# Homo sapiens SYNPO (Synaptopodin) (entries 1 to 269 of 539)

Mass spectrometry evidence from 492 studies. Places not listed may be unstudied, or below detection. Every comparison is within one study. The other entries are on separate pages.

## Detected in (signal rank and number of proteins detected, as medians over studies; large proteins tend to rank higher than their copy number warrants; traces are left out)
glomerulus: no. 61 of 1600 (6 studies, 46 to 280)
motor cortex: no. 120 of 3000 (1 study)
glomeruli: no. 90 of 790 (5 studies, 24 to 180)
premotor cortex: no. 210 of 3700 (1 study)
interventricular septum: no. 400 of 5400 (1 study)
soleus muscle: no. 390 of 4700 (2 studies, 380 to 400)
BeWo b30 cells: no. 430 of 4000 (1 study)
left ventricle: no. 480 of 5000 (5 studies, 290 to 1300)
skeletal muscle interstitial fluid: no. 140 of 380 (1 study)
temporal cortex: no. 510 of 4800 (2 studies, 510 to 520)
entorhinal cortex: no. 550 of 4800 (1 study)
cerebral cortex: no. 590 of 5500 (5 studies, 500 to 1100)
iPSC-derived endothelial cells: no. 660 of 6700 (1 study)
carotid artery: no. 370 of 2200 (1 study)
left ventricle myocardium: no. 430 of 2800 (1 study)
skeletal muscle fibers: no. 380 of 2200 (7 studies, 340 to 730)
lentoid bodies: no. 770 of 8700 (1 study)
heart left ventricle: no. 470 of 3100 (5 studies, 380 to 1300)
thoracic aorta: no. 700 of 6800 (1 study)
frontal cortex: no. 510 of 3700 (5 studies, 260 to 2400)
left atrial appendage: no. 400 of 2200 (1 study)
head and neck squamous cell carcinoma tumor: no. 840 of 9200 (1 study)
HFFF2 cells: no. 750 of 6700 (1 study)
ERα-CALUX cells: no. 640 of 4700 (1 study)
skeletal muscle: no. 480 of 2100 (17 studies, middle half 380 to 620)
spleen: no. 590 of 3200 (1 study)
type 1 skeletal muscle fibers: no. 470 of 1900 (1 study)
brain: no. 750 of 4700 (5 studies, 630 to 2300)
pancreatic neuroendocrine neoplasm: no. 910 of 7000 (1 study)
temporal lobe: no. 680 of 3800 (1 study)
type 2 skeletal muscle fibers: no. 490 of 1900 (1 study)
femoral artery: no. 680 of 3600 (1 study)
articular chondrocytes: no. 980 of 7200 (1 study)
middle temporal gyrus: no. 660 of 3200 (1 study)
hippocampus: no. 770 of 4100 (4 studies, 390 to 1100)
heart: no. 720 of 3500 (4 studies, 260 to 1500)
kidney organoids: no. 770 of 3800 (2 studies, 330 to 1200)
sensorimotor cortex: no. 710 of 3200 (1 study)
granulosa cells: no. 800 of 4000 (4 studies, 660 to 1200)
MRC-5 cells: no. 1000 of 5900 (1 study)
cancer-associated fibroblasts: no. 1100 of 6700 (2 studies, 1000 to 1100)
CA1 region of hippocampus: no. 960 of 5300 (1 study)
chorionic villus: no. 340 of 680 (1 study)
HUVEC: no. 1100 of 6300 (6 studies, 550 to 2600)
visceral adipose tissue: no. 640 of 2300 (1 study)
internal thoracic artery endothelial cells: no. 750 of 3000 (1 study)
parietal cortex: no. 860 of 3700 (1 study)
MRC-5 cells (Homo sapiens with Simian adenovirus Y25 with Severe acute respiratory syndrome coronavirus 2): no. 1100 of 5900 (1 study)
right atrium: no. 1000 of 5200 (2 studies, 970 to 1100)
DKFZ-BT40 cells: no. 1100 of 5600 (1 study)
pancreatic tumor: no. 1300 of 8200 (2 studies, 1000 to 1600)
occipital cortex: no. 910 of 3800 (1 study)
endothelial colony forming cells: no. 1400 of 8300 (1 study)
myocardium: no. 1200 of 6000 (1 study)
left atrium: no. 1100 of 5300 (1 study)
umbilical vein endothelial cells: no. 1200 of 5600 (4 studies, 740 to 1600)
liver sinusoidal endothelial cells: no. 1300 of 6800 (1 study)
ARPE-19 cells: no. 1300 of 6600 (2 studies, 1100 to 1500)
blood outgrowth endothelial cells: no. 1500 of 8300 (1 study)
cartilage chondrocytes: no. 910 of 3100 (1 study)
white matter: no. 980 of 3600 (3 studies, 900 to 2400)
DAOY cells: no. 1400 of 7000 (1 study)
pleura: no. 1200 of 5500 (1 study)
SK-N-SH cells (Homo sapiens with Severe acute respiratory syndrome coronavirus 2): no. 1100 of 4600 (1 study)
EA.hy926 cells: no. 1500 of 7900 (2 studies, 1100 to 1800)
valve interstitial cells: no. 1500 of 7600 (1 study)
mitral valve: no. 740 of 1900 (2 studies, 370 to 1100)
endothelial cells: no. 1100 of 4300 (1 study)
right atrial appendage: no. 1100 of 3900 (1 study)
prefrontal cortex: no. 720 of 1600 (3 studies, 160 to 760)
GAMG cells: no. 1500 of 7000 (2 studies, 960 to 2000)
lung: no. 1400 of 5800 (5 studies, 1100 to 3200)
coronary artery endothelial cells: no. 1100 of 3900 (4 studies, 670 to 1500)
PNT1A cells: no. 1300 of 5300 (1 study)
dental pulp stem cells: no. 1200 of 4400 (1 study)
liver endothelial cells: no. 1700 of 8400 (1 study)
dermal lymphatic endothelial cells: no. 1200 of 4600 (1 study)
hepatic stellate cells: no. 1500 of 6400 (1 study)
glioblastoma tumor: no. 1000 of 3100 (1 study)
SW1990 cells: no. 1600 of 7000 (1 study)
kidney tubular epithelial cells: no. 1800 of 9200 (1 study)
cardiac endothelial cells: no. 1700 of 8400 (1 study)
A549-hACE2 cells (Homo sapiens with Severe acute respiratory syndrome coronavirus 2): no. 1500 of 6700 (1 study)
A-498 cells: no. 1400 of 5300 (2 studies, 630 to 2100)
A549-hACE2 cells: no. 1600 of 6700 (1 study)
bronchial epithelial cells: no. 1400 of 5500 (1 study)
subcutaneous adipose tissue: no. 1200 of 3900 (3 studies, 520 to 2500)
dorsolateral prefrontal cortex: no. 1000 of 2800 (1 study)
carotid atherosclerotic plaque: no. 1100 of 3000 (2 studies, 600 to 1500)
aortic endothelial cells: no. 1500 of 6100 (2 studies, 1200 to 1900)
RCC4 cells: no. 1600 of 6300 (1 study)
bronchial epithelial cells (Homo sapiens with Severe acute respiratory syndrome-related coronavirus): no. 1500 of 5400 (1 study)
BT40 cells: no. 1400 of 4600 (1 study)
aortic valve: no. 1300 of 3800 (1 study)
muscle-tendon tissue: no. 1100 of 3000 (1 study)
ACH-3P cells: no. 1000 of 2600 (1 study)
placental villi: no. 1200 of 3200 (1 study)
placental villi (Homo sapiens with Zika virus): no. 1200 of 3200 (1 study)
adrenal gland: no. 1600 of 6300 (3 studies, 820 to 2100)
dentate gyrus: no. 1500 of 4900 (1 study)
U2OS cells: no. 1600 of 5400 (17 studies, middle half 1100 to 1900)
bronchial epithelial cells (Homo sapiens with Severe acute respiratory syndrome coronavirus 2): no. 1500 of 5400 (1 study)
kidney tubulointerstitium: no. 1800 of 6800 (1 study)
kidney endothelial cells: no. 2000 of 8500 (1 study)
lung microvascular endothelial cells: no. 1500 of 4600 (1 study)
OVCAR-8 cells: no. 1700 of 6000 (1 study)
iPSC-derived cardiomyocytes: no. 1500 of 4600 (4 studies, 1000 to 2700)
transplanted colon organoids: no. 1500 of 4700 (1 study)
fibroblastic foci: no. 1200 of 2700 (1 study)
lung endothelial cells: no. 2100 of 8500 (1 study)
brain microvascular endothelial cells: no. 1600 of 4900 (5 studies, 1200 to 1700)
astrocytes: no. 1700 of 5600 (1 study)
astrocytes (Homo sapiens with Severe acute respiratory syndrome coronavirus 2): no. 1700 of 5600 (1 study)
A549 cells (Homo sapiens with Severe acute respiratory syndrome coronavirus 2): no. 1600 of 4500 (3 studies, 1400 to 2000)
pancreatic islets: no. 1700 of 5200 (2 studies, 1100 to 2200)
mesangial cells: no. 1900 of 6800 (1 study)
kidney tubules: no. 1700 of 5000 (1 study)
cytotrophoblast progenitor cells: no. 1300 of 2900 (1 study)
KGN cells: no. 1500 of 4100 (3 studies, 1400 to 2000)
NCI-H1650 cells: no. 1400 of 3300 (1 study)
A549 cells (Homo sapiens with Influenza B virus): no. 1800 of 5300 (1 study)
cardiac fibroblasts: no. 1400 of 3200 (2 studies, 1200 to 1500)
TIG-3 cells: no. 2000 of 6700 (1 study)
iPSC-derived astrocytes: no. 2000 of 6800 (4 studies, 1500 to 3000)
KURAMOCHI cells: no. 1800 of 5100 (1 study)
low-grade serous ovarian carcinoma cell lines: no. 1800 of 5500 (1 study)
brain endothelial cells: no. 2300 of 8500 (1 study)
dermal fibroblasts: no. 1900 of 5700 (3 studies, 1800 to 2400)
coronary artery smooth muscle cells: no. 1600 of 4000 (1 study)
kidney cortex: no. 1700 of 4600 (2 studies, 1500 to 1900)
myoblasts: no. 1500 of 3400 (1 study)
kidney: no. 1600 of 3900 (5 studies, 560 to 1900)
mature monocyte-derived dendritic cells: no. 1600 of 3800 (1 study)
UM-UC-3 cells: no. 1600 of 4100 (2 studies, 1400 to 1900)
tumor: no. 2100 of 6200 (1 study)
pericytes (Homo sapiens with Severe acute respiratory syndrome coronavirus 2): no. 2100 of 6500 (1 study)
astrocytes (Homo sapiens with Human immunodeficiency virus 1 with Severe acute respiratory syndrome coronavirus 2): no. 2000 of 5600 (1 study)
pancreatic stroma: no. 1200 of 2000 (1 study)
U251 cells: no. 2000 of 5400 (3 studies, 1900 to 3300)
HFFF-TERT fibroblasts (Homo sapiens with human cytomegalovirus): no. 2300 of 7300 (1 study)
jejunal enterocytes: no. 2100 of 6200 (1 study)
urinary bladder: no. 1800 of 4600 (1 study)
nasal mucosa: no. 1700 of 4000 (1 study)
jejunal mucosa: no. 2200 of 6400 (1 study)
DKFZ-BT66 cells: no. 2100 of 5700 (1 study)
HT-1080 cells: no. 2500 of 8200 (3 studies, 2200 to 3800)
myoblasts (Homo sapiens with Zika virus): no. 1600 of 3300 (1 study)
HFFF-TERT fibroblasts: no. 2300 of 6900 (2 studies, 1900 to 2700)
pericytes (Homo sapiens with Human immunodeficiency virus 1 with Severe acute respiratory syndrome coronavirus 2): no. 2300 of 6500 (1 study)
HBLAK cells: no. 1400 of 2400 (1 study)
H4 cells: no. 2000 of 5100 (1 study)
fibroblasts (Homo sapiens with Human betaherpesvirus 5): no. 2400 of 6900 (1 study)
intestine: no. 1300 of 2200 (1 study)
A549 cells (Homo sapiens with Simian adenovirus Y25 with Severe acute respiratory syndrome coronavirus 2): no. 2300 of 6400 (1 study)
paraganglioma: no. 1700 of 3500 (1 study)
fibroblasts: no. 2400 of 6800 (3 studies, 2100 to 3000)
mature monocyte-derived dendritic cells (Homo sapiens with human herpesvirus 1): no. 1800 of 3800 (1 study)
bone marrow mesenchymal stromal cells: no. 2000 of 4800 (2 studies, 2000 to 2100)
WI-38 cells: no. 1500 of 2500 (1 study)
SK-MEL-147 cells: no. 2600 of 8000 (1 study)
ECRF24 cells: no. 1700 of 3300 (1 study)
SGBS preadipocytes: no. 1500 of 2600 (1 study)
HMC3 cells: no. 2700 of 8100 (2 studies, 2100 to 3300)
QH cells: no. 1800 of 3500 (1 study)
CuFi-5 cells: no. 1800 of 3700 (1 study)
HFFF-TERT fibroblasts (Homo sapiens with Vaccinia virus): no. 2500 of 6900 (2 studies, 2200 to 2900)
mature monocyte-derived dendritic cells (Homo sapiens with human herpesvirus 2): no. 1900 of 3800 (1 study)
adrenal medulla: no. 1500 of 2400 (1 study)
HFFF-TERT fibroblasts (Homo sapiens with Human betaherpesvirus 5): no. 2600 of 7000 (2 studies, 2200 to 2900)
colon goblet cells: no. 2500 of 6800 (1 study)
A549 cells: no. 2500 of 6500 (22 studies, middle half 2000 to 3400)
A549 cells (Homo sapiens with Influenza A virus): no. 2600 of 7100 (4 studies, 2400 to 3400)
SK-N-SH cells (Homo sapiens with Japanese encephalitis virus): no. 1800 of 3200 (1 study)
KCNR cells: no. 2900 of 8700 (1 study)
metastatic pancreatic ductal adenocarcinoma tumor: no. 2600 of 7000 (1 study)
pericytes: no. 2600 of 6500 (1 study)
monocyte-derived mature dendritic cells: no. 2000 of 3900 (1 study)
pancreas: no. 2500 of 6200 (3 studies, 2000 to 4100)
monocyte-derived mature dendritic cells (Homo sapiens with Human alphaherpesvirus 2): no. 2000 of 3900 (1 study)
HFF-1 cells: no. 2700 of 7200 (2 studies)
SUM159PT cells: no. 2600 of 6400 (3 studies, 2600 to 2900)
synovial fibroblasts: no. 1500 of 2200 (1 study)
exocrine pancreas parenchyma: no. 2500 of 5900 (1 study)
meninges: no. 1600 of 2400 (1 study)
monocyte-derived mature dendritic cells (Homo sapiens with Human alphaherpesvirus 1): no. 2000 of 3900 (1 study)
mesenchymal stem cells: no. 2300 of 5100 (4 studies, 1800 to 4000)
SK-N-SH cells: no. 1900 of 3300 (1 study)
LPS141 cells: no. 2700 of 6600 (1 study)
SCaBER cells: no. 2400 of 5400 (1 study)
SK-OV-3 cells: no. 2300 of 4900 (1 study)
glioblastoma cells: no. 2800 of 6800 (4 studies, 1100 to 4000)
Huh7 cells (Homo sapiens with Severe acute respiratory syndrome coronavirus 2): no. 2200 of 4200 (1 study)
exocrine pancreas: no. 2800 of 6700 (1 study)
DU145 cells: no. 2600 of 6200 (2 studies, 2500 to 2800)
liver: no. 2500 of 5300 (7 studies, 1500 to 3200)
SH-SY5Y cells: no. 2900 of 7500 (11 studies, middle half 1500 to 3400)
oral squamous cell carcinoma: no. 2300 of 4600 (1 study)
bile duct: no. 2300 of 4600 (1 study)
hTERT RPE-1 cells: no. 2900 of 7100 (3 studies, 2100 to 3000)
N/TERT-1 keratinocytes: no. 2800 of 6900 (1 study)
fibroblasts (Homo sapiens with Murine respirovirus): no. 3000 of 7300 (1 study)
SK-N-SH cells (Homo sapiens with West Nile virus): no. 2000 of 3200 (1 study)
U-87 MG cells: no. 3100 of 7900 (2 studies, 2200 to 4000)
PANC-1 cells: no. 2900 of 7200 (4 studies, 2500 to 5800)
hepatocytes: no. 2400 of 4600 (4 studies, 2100 to 2600)
tonsil: no. 2500 of 5000 (1 study)
cholangiocytes: no. 3000 of 7500 (1 study)
ovarian carcinoma: no. 2300 of 4400 (1 study)
ACHN cells: no. 2100 of 3400 (1 study)
intestinal organoid monolayers (Homo sapiens with microbial community): no. 2800 of 6300 (1 study)
HK-2 cells (Homo sapiens with Severe acute respiratory syndrome coronavirus 2): no. 2400 of 4300 (1 study)
colon: no. 2700 of 5800 (2 studies, 2200 to 3200)
A549 cells (Homo sapiens with Human adenovirus C serotype 5): no. 2700 of 5600 (1 study)
trophectoderm stem cells: no. 2000 of 3000 (1 study)
bladder cancer cell lines: no. 2600 of 4900 (1 study)
dermal microvascular endothelial cells: no. 3000 of 6700 (2 studies, 1300 to 4700)
giant cell tumor of bone cells: no. 3100 of 7000 (1 study)
anterior lens capsule: no. 2800 of 5500 (1 study)
midbrain organoids: no. 3000 of 6300 (1 study)
iPSC-derived astrocytes (Homo sapiens with JC polyomavirus): no. 3300 of 7600 (1 study)
stem cell-derived cardiomyocyte aggregates: no. 2400 of 4000 (1 study)
C-28/I2 cells: no. 2400 of 3800 (1 study)
Huh7 cells: no. 3400 of 7800 (6 studies, 2400 to 4800)
HFFF2 cells (Homo sapiens with Human betaherpesvirus 5): no. 3200 of 6800 (1 study)
liver metastasis: no. 3300 of 7000 (1 study)
colon mucosa: no. 2600 of 4600 (2 studies, 2600 to 2700)
ovarian tumor: no. 3400 of 7300 (3 studies, 2500 to 5000)
LM3 cells: no. 2900 of 5300 (1 study)
MDA-MB-231 cells: no. 3200 of 6400 (7 studies, 1200 to 5400)
A375 cells: no. 3400 of 6800 (7 studies, 2800 to 4800)
breast tumor: no. 2900 of 4900 (1 study)
ES-2 cells: no. 2900 of 4800 (1 study)
A375R cells: no. 3100 of 5600 (1 study)
melanoma: no. 3600 of 7300 (1 study)
hippocampal graft (Homo sapiens with Mus musculus): no. 3600 of 7600 (1 study)
A549-ACE2 cells (Homo sapiens with Severe acute respiratory syndrome coronavirus 2): no. 3200 of 6000 (2 studies, 3100 to 3300)
primary hepatocytes: no. 3100 of 5400 (2 studies, 2800 to 3300)
breast: no. 3600 of 7300 (1 study)
iPSC-derived cardioids: no. 2900 of 4600 (1 study)
skin: no. 3000 of 5000 (2 studies, 2900 to 3100)
HFF-1 cells (Homo sapiens with Human betaherpesvirus 5): no. 3000 of 5100 (1 study)
urothelial cells: no. 3700 of 7500 (1 study)
BE(2)-C cells: no. 3700 of 7400 (1 study)
nasal epithelium ALI culture (Homo sapiens with Severe acute respiratory syndrome coronavirus 2): no. 2800 of 4300 (1 study)
PC-3 cells: no. 3600 of 7000 (4 studies, 2300 to 5500)
A549-ACE2 cells (Homo sapiens with Severe acute respiratory syndrome-related coronavirus): no. 3300 of 5700 (1 study)
OKF6/TERT1 cells: no. 2800 of 4100 (1 study)
lung tumor: no. 3700 of 6800 (2 studies, 3300 to 4000)
1BR3-hTERT cells: no. 3800 of 7400 (1 study)
osteoblasts: no. 3800 of 7100 (1 study)
proximal tubular epithelial cells: no. 3600 of 6400 (1 study)
urothelial cells (Homo sapiens with BK polyomavirus): no. 3900 of 7500 (1 study)
colorectal tumor: no. 4500 of 10000 (1 study)
Huh7 cells (Homo sapiens with SARS coronavirus): no. 3600 of 6500 (1 study)
nasal epithelium ALI culture: no. 3000 of 4300 (1 study)
BJ-5ta cells: no. 3600 of 6400 (1 study)
Caco-2 cells: no. 3300 of 5200 (1 study)
A549-ACE2 cells: no. 3500 of 6000 (2 studies)
cardiac organoids: no. 3300 of 5200 (2 studies, 2400 to 4200)
bone marrow mesenchymal stem cells: no. 3800 of 7100 (1 study)
NCI-H1975 cells: no. 4100 of 7900 (1 study)
MAST109 cells: no. 4400 of 8700 (1 study)
LM2 cells: no. 4000 of 7100 (1 study)
osteosarcoma cells: no. 4000 of 7100 (1 study)
K029A cells: no. 3800 of 6300 (1 study)
craniopharyngioma: no. 3500 of 5300 (1 study)
testis: no. 3600 of 5700 (1 study)
skin tumor: no. 3900 of 6500 (1 study)
cultured breast cell line: no. 4000 of 6900 (1 study)